Title: FAM168B (Myelin-associated neurite-outgrowth inhibitor) in Homo sapiens [A1KXE4]

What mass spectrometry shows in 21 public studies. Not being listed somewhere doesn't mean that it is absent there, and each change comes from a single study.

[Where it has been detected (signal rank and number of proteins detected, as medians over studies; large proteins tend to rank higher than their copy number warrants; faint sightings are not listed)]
- HEK293 Flp-In cells: #3200 of 8400 (1 study)
- endothelial colony forming cells: #3300 of 8300 (1 study)
- K562 cells: #3600 of 6700 (2 studies, 1800 to 5300)
- skin organoid epidermis: #3700 of 7100 (1 study)
- 1321N1 cells: #4800 of 11000 (1 study)
- SH-SY5Y cells: #4800 of 8600 (2 studies, 4700 to 4800)
- Jurkat cells: #4600 of 8000 (2 studies, 4600 to 4700)
- HepG2 cells: #4600 of 7700 (3 studies, 4000 to 4800)
- THP-1 cells: #4500 of 7100 (1 study)
- PANC-1 cells: #5100 of 8400 (1 study)
- OPM-2 cells: #5200 of 8100 (1 study)
- HEK293 cells: #5000 of 7100 (3 studies, 530 to 5000)
- LP-1 cells: #5400 of 8100 (1 study)
- HCT116 cells: #5800 of 8300 (1 study)

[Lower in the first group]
- human HEK293T cells; MG132 vs DMSO in cysteine-free medium: 1.7× (n=4)
- human HepG2 hepatoma cells; diclofenac vs DMSO vehicle: 1.6× (n=3)
- human HMC3 microglial cells; Torin2 (24 h) vs DMSO: 1.5× (n=3)
- H9 human embryonic stem cells differentiating into induced neurons by NGN2 induction; day 1 vs day 0 of neuronal differentiation: 1.4× (n=2)
- H9 human embryonic stem cells differentiating into induced neurons by NGN2 induction; day 2 vs day 0 of neuronal differentiation: 1.5× (n=2)
- H9 human embryonic stem cells differentiating into induced neurons by NGN2 induction; day 8 vs day 0 of neuronal differentiation: 1.6× (n=2)
- human U251 glioblastoma cells under continuous temozolomide treatment; temozolomide for 6 days vs untreated: 2.1× (n=5)
- human U251 glioblastoma cells under continuous temozolomide treatment; temozolomide for 10 days vs untreated: 2.4× (n=5)

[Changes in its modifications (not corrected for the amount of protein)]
- S6 phosphorylation (A1KXE4): human cardiac myocytes (HCM) in culture; 10% serum (10 min) vs untreated: 1.8× higher (n=4)
- T185 phosphorylation (A1KXE4): human cardiac myocytes (HCM) in culture; 10% serum (10 min) vs untreated: 50× higher (n=4)
- T185 phosphorylation (A1KXE4): human DLD-1 cells; 10% serum (10 min) vs untreated: 49× higher (n=4)
- T185 phosphorylation (A1KXE4): human HaCaT cells; 10% serum (10 min) vs untreated: 23× higher (n=4)
- Y188 phosphorylation (A1KXE4): human MIA PaCa-2 cells; 10% serum (10 min) vs untreated: 17× higher (n=4)
- Y188 phosphorylation (A1KXE4): human ML-1 cells; 10% serum (10 min) vs untreated: 5.6× higher (n=4)
- Y80 phosphorylation (A1KXE4): human BT-474 cells; 10% serum (10 min) vs untreated: 7.3× lower (n=4)